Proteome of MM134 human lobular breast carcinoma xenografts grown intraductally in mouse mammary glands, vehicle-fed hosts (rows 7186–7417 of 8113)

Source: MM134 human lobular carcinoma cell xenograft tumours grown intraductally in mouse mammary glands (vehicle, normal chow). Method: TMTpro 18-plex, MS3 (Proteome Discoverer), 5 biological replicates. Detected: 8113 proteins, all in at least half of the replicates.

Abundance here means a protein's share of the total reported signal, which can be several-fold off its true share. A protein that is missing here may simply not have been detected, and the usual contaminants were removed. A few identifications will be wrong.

| rank | symbol | accession | protein | organism | amount (ppm) | found in |
| --- | --- | --- | --- | --- | --- | --- |
| 7186 | EPB41L1 | Q9H4G0 | Band 4.1-like protein 1 | Homo sapiens | 8.8 | 3/5 |
| 7187 | Ndufs5 | Q99LY9 | NADH dehydrogenase [ubiquinone] iron-sulfur protein 5 | Mus musculus | 8.8 | 5/5 |
| 7188 | ENG | P17813 | Endoglin | Homo sapiens | 8.8 | 5/5 |
| 7189 | Smyd1 | P97443 | Histone-lysine N-methyltransferase Smyd1 | Mus musculus | 8.7 | 5/5 |
| 7190 | UBE2E2 | Q96LR5 | Ubiquitin-conjugating enzyme E2 E2 | Homo sapiens | 8.7 | 5/5 |
| 7191 | Chl1 | P70232 | Neural cell adhesion molecule L1-like protein | Mus musculus | 8.7 | 5/5 |
| 7192 | NDRG1 | Q92597 | Protein NDRG1 | Homo sapiens | 8.7 | 5/5 |
| 7193 | MARVELD3 | Q96A59 | MARVEL domain-containing protein 3 | Homo sapiens | 8.7 | 5/5 |
| 7194 | HSD17B12 | Q53GQ0 | Very-long-chain 3-oxoacyl-CoA reductase | Homo sapiens | 8.7 | 5/5 |
| 7195 | RABGAP1L | B7ZAP0 | Rab GTPase-activating protein 1-like, isoform 10 | Homo sapiens | 8.7 | 5/5 |
| 7196 | NDUFA4 | O00483 | Cytochrome c oxidase subunit NDUFA4 | Homo sapiens | 8.7 | 5/5 |
| 7197 | Kcmf1 | Q80UY2 | E3 ubiquitin-protein ligase KCMF1 | Mus musculus | 8.7 | 5/5 |
| 7198 | LARGE1 | O95461 | Xylosyl- and glucuronyltransferase LARGE1 | Homo sapiens | 8.7 | 3/5 |
| 7199 | GFAP | P14136 | Glial fibrillary acidic protein | Homo sapiens | 8.7 | 3/5 |
| 7200 | BLTP2 | Q14667 | Bridge-like lipid transfer protein family member 2 | Homo sapiens | 8.7 | 5/5 |
| 7201 | Ptpn23 | Q6PB44 | Tyrosine-protein phosphatase non-receptor type 23 | Mus musculus | 8.7 | 5/5 |
| 7202 | TRAF6 | Q9Y4K3 | TNF receptor-associated factor 6 | Homo sapiens | 8.6 | 3/5 |
| 7203 | C8a | Q8K182 | Complement component C8 alpha chain | Mus musculus | 8.6 | 3/5 |
| 7204 | HLCS | P50747 | Biotin--protein ligase | Homo sapiens | 8.6 | 5/5 |
| 7205 | FAM133B | Q5BKY9 | Protein FAM133B | Homo sapiens | 8.6 | 5/5 |
| 7206 | Nudt12 | Q9DCN1 | NAD-capped RNA hydrolase NUDT12 | Mus musculus | 8.6 | 5/5 |
| 7207 | APRT | P07741 | Adenine phosphoribosyltransferase | Homo sapiens | 8.6 | 5/5 |
| 7208 | Arfgap3 | Q9D8S3 | ADP-ribosylation factor GTPase-activating protein 3 | Mus musculus | 8.6 | 5/5 |
| 7209 | PSTPIP2 | Q9H939 | Proline-serine-threonine phosphatase-interacting protein 2 | Homo sapiens | 8.5 | 5/5 |
| 7210 | FASTKD1 | Q53R41 | FAST kinase domain-containing protein 1, mitochondrial | Homo sapiens | 8.5 | 5/5 |
| 7211 | KDM4A | O75164 | Lysine-specific demethylase 4A | Homo sapiens | 8.5 | 5/5 |
| 7212 | PPIC | P45877 | Peptidyl-prolyl cis-trans isomerase C | Homo sapiens | 8.5 | 5/5 |
| 7213 | Cma1 | P21844 | Chymase | Mus musculus | 8.5 | 5/5 |
| 7214 | Fdxr | Q61578 | NADPH:adrenodoxin oxidoreductase, mitochondrial | Mus musculus | 8.5 | 3/5 |
| 7215 | ACAD8 | Q9UKU7 | Isobutyryl-CoA dehydrogenase, mitochondrial | Homo sapiens | 8.5 | 5/5 |
| 7216 | Mau2 | Q9D2X5 | MAU2 chromatid cohesion factor homolog | Mus musculus | 8.5 | 3/5 |
| 7217 | CELF2 | O95319 | CUGBP Elav-like family member 2 | Homo sapiens | 8.5 | 5/5 |
| 7218 | OGFOD3 | Q6PK18 | 2-oxoglutarate and iron-dependent oxygenase domain-containing protein 3 | Homo sapiens | 8.5 | 5/5 |
| 7219 | SNRPF | P62306 | Small nuclear ribonucleoprotein F | Homo sapiens | 8.5 | 5/5 |
| 7220 | RBM33 | Q96EV2 | RNA-binding protein 33 | Homo sapiens | 8.5 | 3/5 |
| 7221 | Necap2 | Q9D1J1 | Adaptin ear-binding coat-associated protein 2 | Mus musculus | 8.5 | 5/5 |
| 7222 | ST14 | Q9Y5Y6 | Suppressor of tumorigenicity 14 protein | Homo sapiens | 8.5 | 5/5 |
| 7223 | Cul4a | Q3TCH7 | Cullin-4A | Mus musculus | 8.4 | 5/5 |
| 7224 | SLC27A4 | Q6P1M0 | Long-chain fatty acid transport protein 4 | Homo sapiens | 8.4 | 5/5 |
| 7225 | Hars2 | Q99KK9 | Histidine--tRNA ligase, mitochondrial | Mus musculus | 8.4 | 5/5 |
| 7226 | COL18A1 | P39060 | Collagen alpha-1(XVIII) chain | Homo sapiens | 8.4 | 5/5 |
| 7227 | Ppp1r37 | Q8BKR5 | Protein phosphatase 1 regulatory subunit 37 | Mus musculus | 8.4 | 5/5 |
| 7228 | TTC9 | Q92623 | Tetratricopeptide repeat protein 9A | Homo sapiens | 8.4 | 5/5 |
| 7229 | Rabl6 | Q5U3K5 | Rab-like protein 6 | Mus musculus | 8.4 | 5/5 |
| 7230 | Actr1b | Q8R5C5 | Beta-centractin | Mus musculus | 8.4 | 5/5 |
| 7231 | Bloc1s5 | Q8R015 | Biogenesis of lysosome-related organelles complex 1 subunit 5 | Mus musculus | 8.4 | 5/5 |
| 7232 | SBF2 | Q86WG5 | Myotubularin-related protein 13 | Homo sapiens | 8.3 | 5/5 |
| 7233 | Mlycd | Q99J39 | Malonyl-CoA decarboxylase, mitochondrial | Mus musculus | 8.3 | 5/5 |
| 7234 | RAB43 | Q86YS6 | Ras-related protein Rab-43 | Homo sapiens | 8.3 | 4/5 |
| 7235 | CARD9 | Q9H257 | Caspase recruitment domain-containing protein 9 | Homo sapiens | 8.3 | 3/5 |
| 7236 | IRF3 | Q14653 | Interferon regulatory factor 3 | Homo sapiens | 8.3 | 3/5 |
| 7237 | TBC1D9B | Q66K14 | TBC1 domain family member 9B | Homo sapiens | 8.3 | 5/5 |
| 7238 | Adprh | P54923 | ADP-ribosylhydrolase ARH1 | Mus musculus | 8.3 | 5/5 |
| 7239 | Bcl7b | Q921K9 | B-cell CLL/lymphoma 7 protein family member B | Mus musculus | 8.3 | 5/5 |
| 7240 | CENPC | Q03188 | Centromere protein C | Homo sapiens | 8.3 | 5/5 |
| 7241 | TTC28 | Q96AY4 | Tetratricopeptide repeat protein 28 | Homo sapiens | 8.3 | 3/5 |
| 7242 | Pald1 | P70261 | Paladin | Mus musculus | 8.3 | 5/5 |
| 7243 | Rmc1 | Q8VC42 | Regulator of MON1-CCZ1 complex | Mus musculus | 8.3 | 5/5 |
| 7244 | Aarsd1 | Q3THG9 | Alanyl-tRNA editing protein Aarsd1 | Mus musculus | 8.3 | 5/5 |
| 7245 | Glg1 | Q61543 | Golgi apparatus protein 1 | Mus musculus | 8.3 | 5/5 |
| 7246 | B4GALT4 | O60513 | Beta-1,4-galactosyltransferase 4 | Homo sapiens | 8.3 | 5/5 |
| 7247 | GNB4 | Q9HAV0 | Guanine nucleotide-binding protein subunit beta-4 | Homo sapiens | 8.2 | 5/5 |
| 7248 | Sptlc1 | O35704 | Serine palmitoyltransferase 1 | Mus musculus | 8.2 | 4/5 |
| 7249 | VMA21 | Q3ZAQ7 | Vacuolar ATPase assembly integral membrane protein VMA21 | Homo sapiens | 8.2 | 5/5 |
| 7250 | EHHADH | Q08426 | Peroxisomal bifunctional enzyme | Homo sapiens | 8.2 | 5/5 |
| 7251 | Dpf3 | P58269 | Zinc finger protein DPF3 | Mus musculus | 8.2 | 5/5 |
| 7252 | AP4E1 | Q9UPM8 | AP-4 complex subunit epsilon-1 | Homo sapiens | 8.2 | 5/5 |
| 7253 | Acot4 | Q8BWN8 | Peroxisomal succinyl-coenzyme A thioesterase | Mus musculus | 8.2 | 5/5 |
| 7254 | MTMR14 | Q8NCE2 | Phosphatidylinositol-3,5-bisphosphate 3-phosphatase MTMR14 | Homo sapiens | 8.2 | 5/5 |
| 7255 | DPM1 | O60762 | Dolichol-phosphate mannosyltransferase subunit 1 | Homo sapiens | 8.2 | 5/5 |
| 7256 | TMCO3 | Q6UWJ1 | Transmembrane and coiled-coil domain-containing protein 3 | Homo sapiens | 8.2 | 5/5 |
| 7257 | Smad5 | P97454 | Mothers against decapentaplegic homolog 5 | Mus musculus | 8.2 | 5/5 |
| 7258 | SIX4 | Q9UIU6 | Homeobox protein SIX4 | Homo sapiens | 8.2 | 5/5 |
| 7259 | ZNF768 | Q9H5H4 | Zinc finger protein 768 | Homo sapiens | 8.1 | 3/5 |
| 7260 | ZNF592 | Q92610 | Zinc finger protein 592 | Homo sapiens | 8.1 | 5/5 |
| 7261 | Rdx | P26043 | Radixin | Mus musculus | 8.1 | 5/5 |
| 7262 | Myo9b | Q9QY06 | Unconventional myosin-IXb | Mus musculus | 8.1 | 4/5 |
| 7263 | CC2D1A | Q6P1N0 | Coiled-coil and C2 domain-containing protein 1A | Homo sapiens | 8.1 | 5/5 |
| 7264 | Timm50 | Q9D880 | Mitochondrial import inner membrane translocase subunit TIM50 | Mus musculus | 8.1 | 5/5 |
| 7265 | PPP1R1B | Q9UD71 | Protein phosphatase 1 regulatory subunit 1B | Homo sapiens | 8.1 | 5/5 |
| 7266 | Adrm1 | Q9JKV1 | Proteasomal ubiquitin receptor ADRM1 | Mus musculus | 8.1 | 3/5 |
| 7267 | PKIB | Q9C010 | cAMP-dependent protein kinase inhibitor beta | Homo sapiens | 8.1 | 5/5 |
| 7268 | PRRT1B | A0A1B0GWB2 | Proline rich transmembrane protein 1B | Homo sapiens | 8.1 | 3/5 |
| 7269 | Elp1 | Q7TT37 | Elongator complex protein 1 | Mus musculus | 8 | 5/5 |
| 7270 | L1cam | P11627 | Neural cell adhesion molecule L1 | Mus musculus | 8 | 5/5 |
| 7271 | PDLIM1 | O00151 | PDZ and LIM domain protein 1 | Homo sapiens | 8 | 5/5 |
| 7272 | Mrpl13 | Q9D1P0 | Large ribosomal subunit protein uL13m | Mus musculus | 8 | 5/5 |
| 7273 | LTV1 | Q96GA3 | Protein LTV1 homolog | Homo sapiens | 8 | 5/5 |
| 7274 | Cops8 | Q8VBV7 | COP9 signalosome complex subunit 8 | Mus musculus | 8 | 5/5 |
| 7275 | DNAAF3 | Q8N9W5 | Dynein axonemal assembly factor 3 | Homo sapiens | 8 | 5/5 |
| 7276 | Sdc1 | P18828 | Syndecan-1 | Mus musculus | 8 | 5/5 |
| 7277 | Creld1 | Q91XD7 | Protein disulfide isomerase Creld1 | Mus musculus | 8 | 5/5 |
| 7278 | Vps45 | P97390 | Vacuolar protein sorting-associated protein 45 | Mus musculus | 8 | 5/5 |
| 7279 | Sec23ip | Q6NZC7 | SEC23-interacting protein | Mus musculus | 8 | 5/5 |
| 7280 | CEBPA | P49715 | CCAAT/enhancer-binding protein alpha | Homo sapiens | 7.9 | 3/5 |
| 7281 | Dnajc11 | Q5U458 | DnaJ homolog subfamily C member 11 | Mus musculus | 7.9 | 3/5 |
| 7282 | PSMB10 | P40306 | Proteasome subunit beta type-10 | Homo sapiens | 7.9 | 5/5 |
| 7283 | Elavl1 | P70372 | ELAV-like protein 1 | Mus musculus | 7.9 | 5/5 |
| 7284 | Atp5f1d | Q9D3D9 | ATP synthase F(1) complex subunit delta, mitochondrial | Mus musculus | 7.9 | 4/5 |
| 7285 | H1-6 | P22492 | Histone H1t | Homo sapiens | 7.9 | 3/5 |
| 7286 | RHBDD2 | Q6NTF9 | Rhomboid domain-containing protein 2 | Homo sapiens | 7.9 | 3/5 |
| 7287 | Cope | O89079 | Coatomer subunit epsilon | Mus musculus | 7.9 | 5/5 |
| 7288 | Fbxw11 | Q5SRY7 | F-box/WD repeat-containing protein 11 | Mus musculus | 7.9 | 5/5 |
| 7289 | TCP11L1 | Q9NUJ3 | T-complex protein 11-like protein 1 | Homo sapiens | 7.9 | 5/5 |
| 7290 | RICTOR | Q6R327 | Rapamycin-insensitive companion of mTOR | Homo sapiens | 7.9 | 3/5 |
| 7291 | Prpf19 | Q99KP6 | Pre-mRNA-processing factor 19 | Mus musculus | 7.9 | 3/5 |
| 7292 | PHYKPL | Q8IUZ5 | 5-phosphohydroxy-L-lysine phospho-lyase | Homo sapiens | 7.9 | 3/5 |
| 7293 | SPAST | Q9UBP0 | Spastin | Homo sapiens | 7.9 | 5/5 |
| 7294 | VDAC3 | Q9Y277 | Non-selective voltage-gated ion channel VDAC3 | Homo sapiens | 7.8 | 5/5 |
| 7295 | LMBR1 | Q8WVP7 | Limb region 1 protein homolog | Homo sapiens | 7.8 | 5/5 |
| 7296 | Yap1 | P46938 | Transcriptional coactivator YAP1 | Mus musculus | 7.8 | 5/5 |
| 7297 | PPFIA3 | O75145 | Liprin-alpha-3 | Homo sapiens | 7.8 | 5/5 |
| 7298 | AKR1B10 | O60218 | Aldo-keto reductase family 1 member B10 | Homo sapiens | 7.8 | 5/5 |
| 7299 | PDCD5 | O14737 | Programmed cell death protein 5 | Homo sapiens | 7.8 | 5/5 |
| 7300 | FAM193A | P78312 | Protein FAM193A | Homo sapiens | 7.8 | 5/5 |
| 7301 | Prdx4 | O08807 | Peroxiredoxin-4 | Mus musculus | 7.8 | 5/5 |
| 7302 | Cd248 | Q91V98 | Endosialin | Mus musculus | 7.8 | 5/5 |
| 7303 | Sec14l2 | Q99J08 | SEC14-like protein 2 | Mus musculus | 7.8 | 5/5 |
| 7304 | Rangap1 | P46061 | Ran GTPase-activating protein 1 | Mus musculus | 7.8 | 5/5 |
| 7305 | TCF20 | Q9UGU0 | Transcription factor 20 | Homo sapiens | 7.8 | 3/5 |
| 7306 | RFFL | Q8WZ73 | E3 ubiquitin-protein ligase rififylin | Homo sapiens | 7.8 | 5/5 |
| 7307 | Wnk1 | P83741 | Serine/threonine-protein kinase WNK1 | Mus musculus | 7.7 | 5/5 |
| 7308 | AP3M2 | P53677 | AP-3 complex subunit mu-2 | Homo sapiens | 7.7 | 5/5 |
| 7309 | Map4k5 | Q8BPM2 | Mitogen-activated protein kinase kinase kinase kinase 5 | Mus musculus | 7.7 | 3/5 |
| 7310 | NUP42 | O15504 | Nucleoporin NUP42 | Homo sapiens | 7.7 | 5/5 |
| 7311 | Myo1g | Q5SUA5 | Unconventional myosin-Ig | Mus musculus | 7.7 | 5/5 |
| 7312 | TARS3 | A2RTX5 | Threonine--tRNA ligase 2, cytoplasmic | Homo sapiens | 7.7 | 5/5 |
| 7313 | Pbx2 | O35984 | Pre-B-cell leukemia transcription factor 2 | Mus musculus | 7.7 | 3/5 |
| 7314 | CCDC97 | Q96F63 | Coiled-coil domain-containing protein 97 | Homo sapiens | 7.7 | 5/5 |
| 7315 | TRIM47 | Q96LD4 | E3 ubiquitin-protein ligase TRIM47 | Homo sapiens | 7.7 | 5/5 |
| 7316 | Abcc1 | O35379 | Multidrug resistance-associated protein 1 | Mus musculus | 7.7 | 5/5 |
| 7317 | DYNLRB1 | Q9NP97 | Dynein light chain roadblock-type 1 | Homo sapiens | 7.7 | 5/5 |
| 7318 | CRACDL | Q6NV74 | CRACD-like protein | Homo sapiens | 7.7 | 5/5 |
| 7319 | Pank3 | Q8R2W9 | Pantothenate kinase 3 | Mus musculus | 7.7 | 5/5 |
| 7320 | Rpa3 | Q9CQ71 | Replication protein A 14 kDa subunit | Mus musculus | 7.7 | 3/5 |
| 7321 | PXN | P49023 | Paxillin | Homo sapiens | 7.7 | 5/5 |
| 7322 | Pus7 | Q91VU7 | Pseudouridylate synthase 7 homolog | Mus musculus | 7.7 | 5/5 |
| 7323 | TEX2 | Q8IWB9 | Testis-expressed protein 2 | Homo sapiens | 7.7 | 3/5 |
| 7324 | Bop1 | P97452 | Ribosome biogenesis protein BOP1 | Mus musculus | 7.7 | 5/5 |
| 7325 | ZFAND1 | Q8TCF1 | AN1-type zinc finger protein 1 | Homo sapiens | 7.7 | 3/5 |
| 7326 | Mgst1 | Q91VS7 | Microsomal glutathione S-transferase 1 | Mus musculus | 7.6 | 5/5 |
| 7327 | TM7SF2 | O76062 | Delta(14)-sterol reductase TM7SF2 | Homo sapiens | 7.6 | 5/5 |
| 7328 | Skic8 | Q9ERF3 | Superkiller complex protein 8 | Mus musculus | 7.6 | 5/5 |
| 7329 | PPM1K | Q8N3J5 | Protein phosphatase Mn(2+)-dependent 1K | Homo sapiens | 7.6 | 5/5 |
| 7330 | MED22 | Q15528 | Mediator of RNA polymerase II transcription subunit 22 | Homo sapiens | 7.6 | 5/5 |
| 7331 | OGDHL | Q9ULD0 | 2-oxoglutarate dehydrogenase-like, mitochondrial | Homo sapiens | 7.6 | 5/5 |
| 7332 | Gbp3 | Q61107 | Guanylate-binding protein 3 | Mus musculus | 7.6 | 3/5 |
| 7333 | Camk1 | Q91YS8 | Calcium/calmodulin-dependent protein kinase type 1 | Mus musculus | 7.6 | 5/5 |
| 7334 | CDK5RAP1 | Q96SZ6 | Mitochondrial tRNA methylthiotransferase CDK5RAP1 | Homo sapiens | 7.6 | 5/5 |
| 7335 | Amy2a5 | P00688 | Pancreatic alpha-amylase 2a5 | Mus musculus | 7.6 | 3/5 |
| 7336 | Hif1an | Q8BLR9 | Hypoxia-inducible factor 1-alpha inhibitor | Mus musculus | 7.6 | 5/5 |
| 7337 | Olfml3 | Q8BK62 | Olfactomedin-like protein 3 | Mus musculus | 7.6 | 5/5 |
| 7338 | Unc119 | Q9Z2R6 | Protein unc-119 homolog A | Mus musculus | 7.6 | 5/5 |
| 7339 | Tbce | Q8CIV8 | Tubulin-specific chaperone E | Mus musculus | 7.6 | 5/5 |
| 7340 | CLIC5 | Q9NZA1 | Chloride intracellular channel protein 5 | Homo sapiens | 7.6 | 5/5 |
| 7341 | RALBP1 | Q15311 | RalA-binding protein 1 | Homo sapiens | 7.6 | 3/5 |
| 7342 | CAPN5 | O15484 | Calpain-5 | Homo sapiens | 7.6 | 5/5 |
| 7343 | Lmcd1 | Q8VEE1 | LIM and cysteine-rich domains protein 1 | Mus musculus | 7.6 | 5/5 |
| 7344 | SZT2 | Q5T011 | KICSTOR complex protein SZT2 | Homo sapiens | 7.6 | 5/5 |
| 7345 | Sirpa | P97797 | Tyrosine-protein phosphatase non-receptor type substrate 1 | Mus musculus | 7.5 | 5/5 |
| 7346 | EPG5 | Q9HCE0 | Ectopic P granules protein 5 homolog | Homo sapiens | 7.5 | 5/5 |
| 7347 | Serpinb8 | O08800 | Serpin B8 | Mus musculus | 7.5 | 5/5 |
| 7348 | Bola3 | Q8CEI1 | BolA-like protein 3 | Mus musculus | 7.5 | 5/5 |
| 7349 | Gngt2 | Q61017 | Guanine nucleotide-binding protein G(I)/G(S)/G(O) subunit gamma-T2 | Mus musculus | 7.5 | 5/5 |
| 7350 | Dpm1 | O70152 | Dolichol-phosphate mannosyltransferase subunit 1 | Mus musculus | 7.5 | 3/5 |
| 7351 | Rheb | Q921J2 | GTP-binding protein Rheb | Mus musculus | 7.5 | 5/5 |
| 7352 | Mcee | Q9D1I5 | Methylmalonyl-CoA epimerase, mitochondrial | Mus musculus | 7.5 | 5/5 |
| 7353 | Clptm1 | Q8VBZ3 | Putative lipid scramblase CLPTM1 | Mus musculus | 7.5 | 5/5 |
| 7354 | Smpd2 | O70572 | Sphingomyelin phosphodiesterase 2 | Mus musculus | 7.5 | 5/5 |
| 7355 | Nif3l1 | Q9EQ80 | NIF3-like protein 1 | Mus musculus | 7.5 | 5/5 |
| 7356 | LDLRAP1 | Q5SW96 | Low density lipoprotein receptor adapter protein 1 | Homo sapiens | 7.5 | 3/5 |
| 7357 | Ero1a | Q8R180 | ERO1-like protein alpha | Mus musculus | 7.5 | 5/5 |
| 7358 | MRPS33 | Q9Y291 | Small ribosomal subunit protein mS33 | Homo sapiens | 7.5 | 3/5 |
| 7359 | RAMACL | A0A3B3IU46 | RNA guanine-N7 methyltransferase-activating subunit-like protein | Homo sapiens | 7.5 | 5/5 |
| 7360 | Cert1 | Q9EQG9 | Ceramide transfer protein | Mus musculus | 7.4 | 5/5 |
| 7361 | SAMD9L | Q8IVG5 | Sterile alpha motif domain-containing protein 9-like | Homo sapiens | 7.4 | 5/5 |
| 7362 | SERAC1 | Q96JX3 | Protein SERAC1 | Homo sapiens | 7.4 | 4/5 |
| 7363 | Zc3h4 | Q6ZPZ3 | Zinc finger CCCH domain-containing protein 4 | Mus musculus | 7.4 | 5/5 |
| 7364 | SLC39A14 | Q15043 | Metal cation symporter ZIP14 | Homo sapiens | 7.4 | 3/5 |
| 7365 | Dmd | P11531 | Dystrophin | Mus musculus | 7.4 | 5/5 |
| 7366 | MRPS16 | Q9Y3D3 | Small ribosomal subunit protein bS16m | Homo sapiens | 7.4 | 5/5 |
| 7367 | CYB5R4 | Q7L1T6 | Cytochrome b5 reductase 4 | Homo sapiens | 7.4 | 5/5 |
| 7368 | ATG2A | Q2TAZ0 | Autophagy-related protein 2 homolog A | Homo sapiens | 7.4 | 3/5 |
| 7369 | Ppp6r1 | Q7TSI3 | Serine/threonine-protein phosphatase 6 regulatory subunit 1 | Mus musculus | 7.4 | 4/5 |
| 7370 | Cpeb3 | Q7TN99 | Cytoplasmic polyadenylation element-binding protein 3 | Mus musculus | 7.4 | 5/5 |
| 7371 | Cog6 | Q8R3I3 | Conserved oligomeric Golgi complex subunit 6 | Mus musculus | 7.4 | 5/5 |
| 7372 | FRRS1 | Q6ZNA5 | Ferric-chelate reductase 1 | Homo sapiens | 7.4 | 3/5 |
| 7373 | Mrpl49 | Q9CQ40 | Large ribosomal subunit protein mL49 | Mus musculus | 7.4 | 5/5 |
| 7374 | Myl6b | Q8CI43 | Myosin light chain 6B | Mus musculus | 7.4 | 3/5 |
| 7375 | Ola1 | Q9CZ30 | Obg-like ATPase 1 | Mus musculus | 7.4 | 5/5 |
| 7376 | UFD1 | Q92890 | Ubiquitin recognition factor in ER-associated degradation protein 1 | Homo sapiens | 7.4 | 5/5 |
| 7377 | TXNRD3 | Q86VQ6 | Thioredoxin reductase 3 | Homo sapiens | 7.4 | 5/5 |
| 7378 | Gmpr2 | Q99L27 | GMP reductase 2 | Mus musculus | 7.3 | 5/5 |
| 7379 | Lmbrd1 | Q8K0B2 | Lysosomal cobalamin transport escort protein LMBD1 | Mus musculus | 7.3 | 5/5 |
| 7380 | KIF1C | O43896 | Kinesin-like protein KIF1C | Homo sapiens | 7.3 | 5/5 |
| 7381 | Cmpk2 | Q3U5Q7 | UMP-CMP kinase 2, mitochondrial | Mus musculus | 7.3 | 5/5 |
| 7382 | SURF4 | O15260 | Surfeit locus protein 4 | Homo sapiens | 7.3 | 5/5 |
| 7383 | PHGDH | O43175 | D-3-phosphoglycerate dehydrogenase | Homo sapiens | 7.3 | 5/5 |
| 7384 | TESMIN | Q9Y4I5 | Tesmin | Homo sapiens | 7.3 | 5/5 |
| 7385 | TRERF1 | Q96PN7 | Transcriptional-regulating factor 1 | Homo sapiens | 7.3 | 5/5 |
| 7386 | CERS2 | Q96G23 | Ceramide synthase 2 | Homo sapiens | 7.3 | 5/5 |
| 7387 | Dcakd | Q8BHC4 | Dephospho-CoA kinase domain-containing protein | Mus musculus | 7.3 | 5/5 |
| 7388 | Nagk | Q9QZ08 | N-acetyl-D-glucosamine kinase | Mus musculus | 7.3 | 5/5 |
| 7389 | D2HGDH | Q8N465 | D-2-hydroxyglutarate dehydrogenase, mitochondrial | Homo sapiens | 7.3 | 4/5 |
| 7390 | Acad8 | Q9D7B6 | Isobutyryl-CoA dehydrogenase, mitochondrial | Mus musculus | 7.3 | 5/5 |
| 7391 | Klhl11 | Q8CE33 | Kelch-like protein 11 | Mus musculus | 7.3 | 5/5 |
| 7392 | Bin2 | D3Z6Q9 | Bridging integrator 2 | Mus musculus | 7.3 | 5/5 |
| 7393 | Fcho2 | Q3UQN2 | F-BAR domain only protein 2 | Mus musculus | 7.2 | 3/5 |
| 7394 | Cpsf1 | Q9EPU4 | Cleavage and polyadenylation specificity factor subunit 1 | Mus musculus | 7.2 | 5/5 |
| 7395 | MANBA | O00462 | Beta-mannosidase | Homo sapiens | 7.2 | 5/5 |
| 7396 | SHROOM3 | Q8TF72 | Protein Shroom3 | Homo sapiens | 7.2 | 5/5 |
| 7397 | HNF1A | P20823 | Hepatocyte nuclear factor 1-alpha | Homo sapiens | 7.2 | 3/5 |
| 7398 | Xrn1 | P97789 | 5'-3' exoribonuclease 1 | Mus musculus | 7.2 | 3/5 |
| 7399 | Eno2 | P17183 | Gamma-enolase | Mus musculus | 7.2 | 5/5 |
| 7400 | EIF4H | Q15056 | Eukaryotic translation initiation factor 4H | Homo sapiens | 7.2 | 5/5 |
| 7401 | Ube2o | Q6ZPJ3 | (E3-independent) E2 ubiquitin-conjugating enzyme UBE2O | Mus musculus | 7.2 | 3/5 |
| 7402 | Elmo2 | Q8BHL5 | Engulfment and cell motility protein 2 | Mus musculus | 7.2 | 5/5 |
| 7403 | Galnt4 | O08832 | Polypeptide N-acetylgalactosaminyltransferase 4 | Mus musculus | 7.2 | 5/5 |
| 7404 | Gna11 | P21278 | Guanine nucleotide-binding protein subunit alpha-11 | Mus musculus | 7.2 | 4/5 |
| 7405 | RXRA | P19793 | Retinoic acid receptor RXR-alpha | Homo sapiens | 7.1 | 3/5 |
| 7406 | SLC29A1 | Q99808 | Equilibrative nucleoside transporter 1 | Homo sapiens | 7.1 | 5/5 |
| 7407 | PI4KA | P42356 | Phosphatidylinositol 4-kinase alpha | Homo sapiens | 7.1 | 3/5 |
| 7408 | Brd8 | Q8R3B7 | Bromodomain-containing protein 8 | Mus musculus | 7.1 | 5/5 |
| 7409 | Pex14 | Q9R0A0 | Peroxisomal membrane protein PEX14 | Mus musculus | 7.1 | 5/5 |
| 7410 | Mybbp1a | Q7TPV4 | Myb-binding protein 1A | Mus musculus | 7.1 | 5/5 |
| 7411 | Dnajb12 | Q9QYI4 | DnaJ homolog subfamily B member 12 | Mus musculus | 7.1 | 5/5 |
| 7412 | DTD2 | Q96FN9 | D-aminoacyl-tRNA deacylase 2 | Homo sapiens | 7.1 | 5/5 |
| 7413 | DNAJC30 | Q96LL9 | DnaJ homolog subfamily C member 30, mitochondrial | Homo sapiens | 7.1 | 5/5 |
| 7414 | PDCD2L | Q9BRP1 | Programmed cell death protein 2-like | Homo sapiens | 7.1 | 5/5 |
| 7415 | Cct7 | P80313 | T-complex protein 1 subunit eta | Mus musculus | 7 | 5/5 |
| 7416 | Cpxm2 | Q9D2L5 | Inactive carboxypeptidase-like protein X2 | Mus musculus | 7 | 3/5 |
| 7417 | NPC1 | O15118 | NPC intracellular cholesterol transporter 1 | Homo sapiens | 7 | 5/5 |